Sus scrofa SULT1B1 – Sulfotransferase [A0A287ADU1]

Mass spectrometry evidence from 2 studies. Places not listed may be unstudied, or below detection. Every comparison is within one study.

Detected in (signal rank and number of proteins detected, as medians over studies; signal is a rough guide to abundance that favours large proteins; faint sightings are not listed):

proximal colon  #690 of 3500 (1 study)
stomach pylorus  #800 of 3000 (1 study)
stomach fundus  #770 of 2400 (1 study)
cecum  #960 of 3500 (1 study)
duodenum  #970 of 3500 (1 study)
ileum  #1300 of 3300 (1 study)
distal colon  #1400 of 3200 (1 study)
jejunum  #1600 of 3500 (1 study)
liver  #3600 of 5600 (1 study)

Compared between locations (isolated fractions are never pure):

jejunum vs proximal colon [gastrointestinal mucus of adult pig]: 1.3x lower (n=3)